== Polaribacter sp. KT25b grown on laminarin versus glucose ==

Laminarin is a beta-1,3-glucan storage polysaccharide made by brown algae and diatoms, and it is a major carbon source for bacteria during marine phytoplankton blooms. Flavobacteria such as Polaribacter break down polysaccharides with polysaccharide utilization loci (PULs). A PUL encodes SusC/SusD-type outer-membrane uptake proteins together with glycoside hydrolases. The marine strain Polaribacter sp. KT25b was grown in synthetic seawater medium with either laminarin or glucose as its only carbon source and harvested in mid-exponential phase for whole-cell proteomics.

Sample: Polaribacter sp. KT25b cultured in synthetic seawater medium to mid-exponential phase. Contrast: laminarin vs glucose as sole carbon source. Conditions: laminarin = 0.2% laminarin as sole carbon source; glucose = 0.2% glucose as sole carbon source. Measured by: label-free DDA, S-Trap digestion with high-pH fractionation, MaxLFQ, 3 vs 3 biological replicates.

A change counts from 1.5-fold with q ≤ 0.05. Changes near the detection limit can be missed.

Of 2485 proteins tested, 48 were higher and 89 lower in “laminarin” than in “glucose”.

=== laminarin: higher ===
gene,name,fold,consistent replicates
SAMN05216503_1228,"TonB-linked outer membrane protein, SusC/RagA family",24×,3/3
SAMN05216503_1233,Uncharacterized protein,24×,3/3
SAMN05216503_1160,Por secretion system C-terminal sorting domain-containing protein,21×,3/3
SAMN05216503_1229,SusD family protein,20×,3/3
SAMN05216503_1231,Glycosyl hydrolases family 16,19×,3/3
SAMN05216503_1235,"Exo-beta-1,3-glucanase, GH17 family",18×,3/3
SAMN05216503_1234,Beta-glucosidase,16×,3/3
SAMN05216503_1232,"Glycosyl hydrolases family 2, TIM barrel domain",16×,3/3
SAMN05216503_1237,"Glycoside/pentoside/hexuronide:cation symporter, GPH family",16×,3/3
SAMN05216503_1236,Glucosylceramidase,13×,3/3
SAMN05216503_1230,Carbohydrate binding domain-containing protein,12×,3/3
SAMN05216503_1238,"Exo-beta-1,3-glucanase, GH17 family",12×,3/3
SAMN05216503_1239,Por secretion system C-terminal sorting domain-containing protein,8.8×,3/3
SAMN05216503_2945,Iron complex outermembrane recepter protein,4.4×,3/3
SAMN05216503_0175,Ankyrin repeat-containing protein,3.9×,3/3
SAMN05216503_3408,Uncharacterized protein,2.6×,3/3
SAMN05216503_3410,Uncharacterized protein,2.5×,3/3
SAMN05216503_1825,Alanine dehydrogenase,2.5×,3/3
SAMN05216503_0561,Glycogen recognition site of AMP-activated protein kinase,2.2×,3/3
SAMN05216503_0223,Molybdopterin or thiamine biosynthesis adenylyltransferase,2.2×,3/3
SAMN05216503_3119,"Transcriptional regulator, AraC family",2.2×,3/3
SAMN05216503_0344,Thioredoxin reductase (NADPH),1.9×,3/3
SAMN05216503_3043,Uncharacterized protein,1.9×,3/3
SAMN05216503_1227,"Regulatory protein, luxR family",1.8×,3/3
SAMN05216503_2265,Histidine kinase,1.8×,3/3
SAMN05216503_2149,Uncharacterized protein,1.7×,3/3
SAMN05216503_3222,"TonB-linked outer membrane protein, SusC/RagA family",1.7×,3/3
SAMN05216503_3220,YD repeat-containing protein,1.7×,3/3
SAMN05216503_1534,Por secretion system C-terminal sorting domain-containing protein,1.7×,3/3
SAMN05216503_2975,3-oxoacid CoA-transferase subunit A,1.7×,3/3
SAMN05216503_1864,Uncharacterized protein,1.7×,3/3
SAMN05216503_3292,Uncharacterized protein,1.6×,3/3
SAMN05216503_0737,Arsenate reductase,1.6×,3/3
bshC,Putative cysteine ligase BshC,1.6×,3/3
nadA,Quinolinate synthase A,1.6×,3/3
SAMN05216503_3311,"Two component transcriptional regulator, LytTR family",1.6×,3/3
SAMN05216503_1125,"Membrane associated serine protease, rhomboid family",1.6×,3/3
recO,DNA repair protein RecO,1.6×,3/3
SAMN05216503_3252,Polymer-forming protein,1.6×,3/3
truA,tRNA pseudouridine synthase A,1.6×,3/3
SAMN05216503_1817,"Uncharacterized conserved protein, contains FIST_N domain",1.6×,3/3
SAMN05216503_0288,Probable protein-translocating porin PorT,1.5×,3/3
SAMN05216503_2266,"Two component transcriptional regulator, LytTR family",1.5×,3/3
SAMN05216503_2511,Four helix bundle protein,1.5×,3/3
SAMN05216503_1986,Uncharacterized protein,1.5×,3/3
SAMN05216503_2370,"DNA-binding transcriptional regulator, MarR family",1.5×,3/3
SAMN05216503_1394,"Transcriptional regulator, TetR family",1.5×,3/3
SAMN05216503_3124,Enoyl-CoA hydratase,1.5×,3/3

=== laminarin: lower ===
gene,protein name,fold,consistent replicates
SAMN05216503_1330,Starch-binding associating with outer membrane,12×,3/3
SAMN05216503_1329,"TonB-linked outer membrane protein, SusC/RagA family",12×,3/3
SAMN05216503_1859,Putative iron-regulated protein,12×,3/3
SAMN05216503_0600,"Outer membrane receptor proteins, mostly Fe transport",12×,3/3
SAMN05216503_1331,"Purple acid Phosphatase, N-terminal domain",10×,3/3
SAMN05216503_1930,Por secretion system C-terminal sorting domain-containing protein,9.2×,3/3
SAMN05216503_3101,Uncharacterized protein,7.6×,3/3
SAMN05216503_1926,Iron complex outermembrane recepter protein,5.1×,3/3
SAMN05216503_1927,Starch-binding associating with outer membrane,5×,3/3
SAMN05216503_0601,Glycerophosphoryl diester phosphodiesterase,4.9×,3/3
SAMN05216503_1928,SusE outer membrane protein,4.8×,3/3
SAMN05216503_1929,Por secretion system C-terminal sorting domain-containing protein,4.5×,3/3
SAMN05216503_1320,Por secretion system C-terminal sorting domain-containing protein,3.8×,3/3
SAMN05216503_3500,"TonB-linked outer membrane protein, SusC/RagA family",3.6×,3/3
SAMN05216503_0127,Thioredoxin 1,3.6×,3/3
SAMN05216503_1874,Por secretion system C-terminal sorting domain-containing protein,3.5×,3/3
SAMN05216503_0244,"Nucleotide-binding universal stress protein, UspA family",3.4×,2/2
SAMN05216503_3412,Cupin domain protein,3.3×,2/2
SAMN05216503_1351,Regulator of cell morphogenesis and NO signaling,3×,3/3
SAMN05216503_1348,Copper-containing nitrite reductase,3×,3/3
SAMN05216503_1259,Iron complex outermembrane recepter protein,2.9×,3/3
SAMN05216503_1699,Por secretion system C-terminal sorting domain-containing protein,2.7×,3/3
SAMN05216503_1350,Protein SCO1/2,2.6×,3/3
SAMN05216503_1860,"CxxC motif-containing protein, DUF1111 family",2.5×,3/3
SAMN05216503_2956,Iron complex outermembrane recepter protein,2.4×,3/3
SAMN05216503_3532,"TonB-linked outer membrane protein, SusC/RagA family",2.4×,3/3
SAMN05216503_2017,Uncharacterized protein,2.3×,3/3
SAMN05216503_2410,TonB-dependent receptor,2.3×,3/3
SAMN05216503_3526,Por secretion system C-terminal sorting domain-containing protein,2.3×,3/3
SAMN05216503_1533,Outer membrane protein beta-barrel domain-containing protein,2.3×,3/3
SAMN05216503_3381,"Outer membrane receptor proteins, mostly Fe transport",2.2×,3/3
SAMN05216503_3486,Iron complex outermembrane recepter protein,2.1×,3/3
SAMN05216503_3534,"TonB-linked outer membrane protein, SusC/RagA family",2.1×,3/3
SAMN05216503_3382,Uncharacterized protein,2.1×,3/3
SAMN05216503_1531,Mannitol 2-dehydrogenase,2.1×,3/3
SAMN05216503_0208,Leucine rich repeat-containing protein,2×,3/3
SAMN05216503_1970,"Formylglycine-generating enzyme, required for sulfatase activity, contains SUMF1/FGE domain",2×,3/3
SAMN05216503_2774,Outer membrane protein beta-barrel domain-containing protein,2×,3/3
SAMN05216503_2162,Acetyl-coenzyme A synthetase,2×,3/3
SAMN05216503_2019,Uncharacterized protein,2×,3/3
SAMN05216503_0516,"TonB-linked outer membrane protein, SusC/RagA family",2×,3/3
SAMN05216503_3533,Starch-binding associating with outer membrane,2×,3/3
SAMN05216503_0598,Uncharacterized protein,2×,3/3
SAMN05216503_3527,Signal transduction histidine kinase,1.9×,3/3
SAMN05216503_1532,Fructokinase,1.9×,3/3
SAMN05216503_2736,Por secretion system C-terminal sorting domain-containing protein,1.9×,3/3
SAMN05216503_3535,Starch-binding associating with outer membrane,1.9×,3/3
SAMN05216503_2180,Uncharacterized protein,1.8×,3/3
SAMN05216503_3338,"Regulator of protease activity HflC, stomatin/prohibitin superfamily",1.8×,3/3
SAMN05216503_0515,Starch-binding associating with outer membrane,1.8×,3/3
SAMN05216503_0528,Por secretion system C-terminal sorting domain-containing protein,1.8×,3/3
SAMN05216503_1448,Acyl-CoA hydrolase,1.8×,3/3
fbp,"Fructose-1,6-bisphosphatase class 1",1.8×,3/3
SAMN05216503_0159,Cobalt-zinc-cadmium resistance protein CzcA,1.8×,3/3
SAMN05216503_0529,Two component regulator propeller,1.8×,3/3
SAMN05216503_0812,Starch-binding associating with outer membrane,1.8×,3/3
SAMN05216503_1295,"Uncharacterized conserved protein, DUF2147 family",1.8×,3/3
SAMN05216503_0389,Galactose-1-phosphate uridylyltransferase,1.7×,3/3
SAMN05216503_1257,Peptidase family M48,1.7×,3/3
SAMN05216503_2988,Formate C-acetyltransferase,1.7×,3/3
SAMN05216503_0157,Uncharacterized protein,1.7×,3/3
SAMN05216503_0168,Chemotaxis protein MotB,1.7×,3/3
SAMN05216503_0105,Alginate export,1.7×,3/3
SAMN05216503_0113,Superoxide dismutase,1.7×,3/3
SAMN05216503_1449,Heterodimeric methylmalonyl-CoA mutase small subunit,1.7×,3/3
SAMN05216503_0824,HmuY protein,1.7×,3/3
SAMN05216503_2847,Biopolymer transport protein ExbD,1.7×,3/3
SAMN05216503_3418,Por secretion system C-terminal sorting domain-containing protein,1.7×,3/3
SAMN05216503_0821,Ankyrin repeat,1.7×,3/3
SAMN05216503_3538,Por secretion system C-terminal sorting domain-containing protein,1.6×,3/3
SAMN05216503_2605,H+/Cl-antiporter ClcA,1.6×,3/3
SAMN05216503_1487,Modulator of drug activity B,1.6×,3/3
SAMN05216503_1601,1-acyl-sn-glycerol-3-phosphate acyltransferases,1.6×,3/3
SAMN05216503_0571,Uncharacterized protein,1.6×,3/3
SAMN05216503_1570,"Uncharacterized membrane protein YhaH, DUF805 family",1.6×,3/3
SAMN05216503_3450,Outer membrane protein OmpA,1.6×,3/3
SAMN05216503_0304,"Outer membrane receptor proteins, mostly Fe transport",1.6×,3/3
SAMN05216503_1838,Uncharacterized protein,1.6×,3/3
hppA,Putative K(+)-stimulated pyrophosphate-energized sodium pump,1.6×,3/3
SAMN05216503_0201,Listeria/Bacterioides repeat-containing protein/Por secretion system C-terminal sorting domain-containing protein,1.6×,3/3
SAMN05216503_0811,"TonB-linked outer membrane protein, SusC/RagA family",1.6×,3/3
SAMN05216503_1444,"Acetyl-CoA carboxylase, carboxyltransferase component",1.6×,3/3
pckA,Phosphoenolpyruvate carboxykinase (ATP),1.6×,3/3
SAMN05216503_1922,Maltose phosphorylase,1.6×,3/3
SAMN05216503_0374,Cysteine synthase,1.5×,3/3
SAMN05216503_3431,GLPGLI family protein,1.5×,3/3
SAMN05216503_0203,Uncharacterized protein,1.5×,3/3
SAMN05216503_0822,Uncharacterized protein,1.5×,3/3
SAMN05216503_0158,"Membrane fusion protein, cobalt-zinc-cadmium efflux system",1.5×,3/3

Most of the proteins that rise most on laminarin come from one block of adjacent genes that forms a laminarin PUL. It includes a SusC/SusD pair, GH16 and GH17 beta-1,3-glucanases, a beta-glucosidase, a GH2 hydrolase and a glycoside symporter, each 12- to 24-fold higher. On glucose, a different SusC/SusD pair encoded next to a purple acid phosphatase is higher, as are several iron-uptake receptors and a copper-containing nitrite reductase with its neighbouring SCO1/2 and NO-signalling regulator.